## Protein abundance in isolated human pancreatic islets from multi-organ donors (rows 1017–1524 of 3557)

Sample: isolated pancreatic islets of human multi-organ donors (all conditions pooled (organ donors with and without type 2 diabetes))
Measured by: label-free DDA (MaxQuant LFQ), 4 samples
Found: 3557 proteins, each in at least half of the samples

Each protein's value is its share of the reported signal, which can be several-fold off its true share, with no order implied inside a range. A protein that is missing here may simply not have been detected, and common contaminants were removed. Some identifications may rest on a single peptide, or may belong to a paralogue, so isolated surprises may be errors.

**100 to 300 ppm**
ABLIM1
ACADM
ACBD3
ACOT2/ACOT1
ADD1
AGT
AIMP1
AMY2B
AOC3
APCS
ARFGAP3
ARL8A
ATP2A2
ATP2A3
ATP6V1H
ATP9A
CAPRIN1
CCAR2
CCDC124
CD81
CLIC4
CRYAB
CTSZ
CUTA
DCPS
DLAT
DNAJA1
DYNC1LI1
DYNLRB1
EFTUD2
EIF2S2
EIF3I
EIF4G2
ELAVL1
EMD
ESYT1
FAM120A
FDX1
FGA
FYCO1
GLS
GNS
GRIPAP1
GSTT1
HAGH
HMGN5
HNRNPF
HPCAL1
HSBP1
IGHG3
IGHG4
IGLC3/IGLC2/IGLC6
IMPDH2
IRF2BP2
JUP
LANCL1
LGALS3
LRRC47
LYPLA2
LZIC
MACROH2A2
MPI
MYDGF
NDUFS4
NES
NOP56
NUP214
OSBP
OTUB1
PACSIN2
PAFAH1B3
PAK2
PBLD
PDCD4
PDLIM3
PFDN2
PFKL
PGM2
PGM3
PNPO
PPP1R12A
PPP3R1
PRKACA
PRPF19
PSIP1
PSMA2
PSMA3
PSMB3
PSMB6
PSMD4
PSMD9
PSME2
PSMF1
RAB1A
RAB3A
RAB5C
RABL6
RALY
RAP1A
RAPH1
RBM3
RNASE1
RPL35
RPL36
RPL37A
RPS15
RPS24
SART1
SCLY
SDF2L1
SERPINI2
SHTN1
SLTM
SNRNP70
SNRPD1
SNU13
SON
SORBS3
SORL1
SPAG9
SPR
SUCLA2
SYNE2
SYNPO
TAGLN
TAGLN3
TGM2
TJP2
TMEM109
TOM1
TPP2
TRIM25
TTN
TXNDC12
TXNDC17
TXNRD1
U2AF2
USP7
VAPB
VPS29
ZNF207

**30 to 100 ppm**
A1BG
AAMDC
ABCE1
ACP1
ACTR1B
ADCYAP1
ADK
ADSL
AGA
AGFG1
AIFM1
AIMP2
AKAP13
ALAD
ALCAM
ALDH18A1
ALDH1B1
ALDH1L2
ANP32B
ANPEP
AP2B1
AP2M1
AP3B1
APOC2
APOD
ARFIP1
ARL3
ARPC3
ARPC5
ARPP19
ARSA
ASB9
ATL3
ATP2B1
ATP5PO
ATP6AP1
ATP6V1C1
BCL2L13
BIN1
BOLA2
BPNT1
BSDC1
BTF3
C4BPB
C5
CADM1
CALB1
CASK
CCAR1
CCDC47
CCDC86
CDK5RAP3
CGN
CHCHD3
CHID1
CHORDC1
CKM
CKMT1A
CMAS
CMC4
CNN3
COMT
COPS2
COPS5
CORO1B
CORO7
COTL1
CPNE3
CPT2
CRAT
CRIP1
CRKL
CRYL1
CSDE1
CSNK2A1/CSNK2A3
CSTF2
CTBP1
CTRL
CYC1
CYFIP1
CZIB
DBN1
DCXR
DDX19B/DDX19A
DDX21
DDX6
DENR
DIAPH1
DNAJB9
DNAJC5
DNM1
DNM1L
DNPH1
DPP4
DPY30
DSG2
DYNLL2
ECPAS
EDC4
EDF1
EHD1
EIF3D
EIF3E
EIF3G
EIF3H
EIF4A3
EIF4E
EIF6
ELOB
ELOC
ELP1
ENPP2
EPB41
EPHX2
EPN1
EPS15L1
ETF1
FABP4
FAHD1
FAM98B
FLII
FMC1/LUC7L2
FUBP3
FUCA1
G3BP2
GAD2
GART
GBF1
GFUS
GGT5
GLB1
GMPS
GNB1
GNPDA1
GOLGA2
GOLGA3
GOLM1
GON7
GPD1L
GPHN
GPRIN1
GPRIN3
GPX1
GTF2I
H1-2
HABP4
HACD3
HARS1
HCFC1
HDHD2
HIBADH
HIP1R
HMGB3
HMGN1
HRG
HSP90AB2P
HSPA2
IGF2R
IGFBP5
IGLV3-21
IPO7
ISOC1
IST1
ISYNA1
ITFG1
ITGA1
JCHAIN
KCTD12
KIAA1217
KLC1
KLC4
LIN7C/LIN7A
LNPEP
LRG1
LSM14A
LTBP3
MACF1
MAP1S
MAPRE2
MAPRE3
MARK2
MAVS
MBNL1
MGST3
MIA2
MLEC
MPRIP
MRPL12
MYCBP
MYH14
MYL9
MYO1D
NAGK
NAPA
NASP
NBEA
NCSTN
NDUFA4
NDUFA7
NDUFA8
NDUFS1
NDUFV1
NDUFV2
NECAP1
NEK9
NFU1
NIBAN1
NIPSNAP1
NIPSNAP2
NIT1
NIT2
NME3
NMES1
NOL3
NOLC1
NOMO1/NOMO2/NOMO3
NOP58
NPDC1
NPLOC4
NPTN
NPTX2
NUDT21
NUDT5
NUP98
OAT
OPA1
OS9
PABPN1/BCL2L2
PALM2AKAP2
PBXIP1
PCBD1
PDAP1
PDCD6
PDHA1
PDHB
PDS5B
PEX19
PHB1
PIN1
PLPBP
PLS1
PNLIPRP1
PNN
PPM1G
PPP1R1B
PPP1R2/PPP1R2B
PPP1R7
PRKRA
PRMT5
PROS1
PRPF8
PRRC2A
PSMB2
PSMB4
PSMD12
PSMD13
PSMD7
PSPC1
PTGR1
PTPN23
PUF60
PYGM
RAB21
RAB3B
RAB3C
RBM39
RBM4/RBM4B
REG1B
RPL35A
RPRD2
RPS29
RPS6KA3
RUFY1
RUVBL1
RUVBL2
S100A1
S100A10
SARDH
SART3
SBDS
SCAMP3
SDF4
SDHB
SEC23IP
SEC61A1
SEC63
SERPINA4
SERPING1
SIL1
SIPA1L3
SKIC2
SLC25A24
SLC25A3
SLC25A6
SLIRP
SLK
SMAP
SMNDC1
SNRPA
SNRPC
SNRPD2
SNRPD3
SNX1
SPCS2
SRP54
SRP9
SRRT
SRSF11
SRSF6
SRSF9
STARD10
STAU1
STK24
STOM
STT3A
STX7
STXBP5
SUB1
SUGT1
SYNPO2
SYP
SYPL1
SYT7
TACSTD2
TARDBP
TBCB
TBL2
TCEA1
TCERG1
TFG
TFRC
TIMM10
TM9SF3
TMED2
TMEM30A
TMOD3
TMX1
TOM1L2
TOR1AIP1
TPPP
TSN
TXNL1
U2SURP
UBA2
UBA6
UBE2V2/UBE2V1
UBQLN4
UBR4
UBXN1
UBXN7
UCHL3
UCN3
UFC1
UQCRQ
USP14
USP47
UTRN
VDAC3
VPS4B
WDR44
WIPF2
XPO7
YLPM1
YTHDF3
YWHAH
ZC3HAV1
ZRANB2